## G3BP1, Ras GTPase-activating protein-binding protein 1 in Bos taurus

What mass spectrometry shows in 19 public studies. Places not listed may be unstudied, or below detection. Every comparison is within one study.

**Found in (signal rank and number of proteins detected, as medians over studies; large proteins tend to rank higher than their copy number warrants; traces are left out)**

- blastocyst; no. 230 of 2200 (2 studies, 170 to 290)
- myoblasts; no. 420 of 4800 (1 study)
- granulosa cells; no. 560 of 4100 (1 study)
- testis; no. 730 of 4400 (1 study)
- rumen epithelium; no. 600 of 3000 (1 study)
- cumulus cells; no. 540 of 2100 (1 study)
- MDBK cells; no. 720 of 3100 (1 study)
- MDBK cells (Bos taurus with Caprine alphaherpesvirus 1); no. 720 of 3100 (1 study)
- corpus luteum; no. 540 of 1700 (1 study)
- anterior pituitary; no. 940 of 3800 (1 study)
- endometrial epithelial cells; no. 760 of 1700 (1 study)
- 4-6 cell embryo; no. 820 of 1600 (1 study)
- soft palate epithelial cells (Bos taurus with Foot-and-mouth disease virus); no. 1100 of 2400 (1 study)
- embryo; no. 900 of 1700 (1 study)
- arcuate nucleus; no. 1500 of 4300 (1 study)
- 8-12 cell embryo; no. 920 of 1600 (1 study)
- submandibular gland; no. 1600 of 3100 (1 study)
- kidney; no. 2200 of 5200 (1 study)

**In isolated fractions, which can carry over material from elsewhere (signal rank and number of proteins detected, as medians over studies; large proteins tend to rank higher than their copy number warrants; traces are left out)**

- endometrium, decellularized extracellular matrix; no. 320 of 1900 (1 study)
- oviduct, decellularized extracellular matrix; no. 520 of 2500 (1 study)

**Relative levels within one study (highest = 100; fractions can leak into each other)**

- blastocyst 100, 4-6 cell embryo 17, 8-12 cell embryo 14
- endometrium decellularized extracellular matrix 100, oviduct decellularized extracellular matrix 58, ovarian cortex decellularized extracellular matrix 57, ovarian medulla decellularized extracellular matrix 35

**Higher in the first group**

- blastocyst vs 8-12 cell stage [pools of 4 in vivo-developed embryos from Holstein donor cows]: 12-fold (n=4)

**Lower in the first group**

- estrous cycle day 8-12 vs day 5-7 [corpus luteum of German Fleckvieh dairy cows]: 2-fold (n=8)
- pregnancy month >7 vs month 1-2 [corpus luteum of German Fleckvieh dairy cows]: 1.8-fold (n=8)
- conventional differentiation medium vs undifferentiated myoblasts in myoblast medium [primary bovine myoblast lines derived from skeletal muscle and expanded in culture]: 1.7-fold (n=2)

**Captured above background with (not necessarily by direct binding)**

- anti-alpha4s pull-down vs OX8 control antibody pull-down [immunoprecipitates from bovine testis]: 7.4-fold (n=4)

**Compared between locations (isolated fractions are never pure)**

- endometrium vs oviduct [Bos taurus decellularized extracellular matrix]: 1.7-fold higher (n=10)
- outer cortex region 1 vs outer cortex region 2 [insoluble fraction of lens cortex fiber cells from bovine lenses]: 2.4-fold higher (n=4)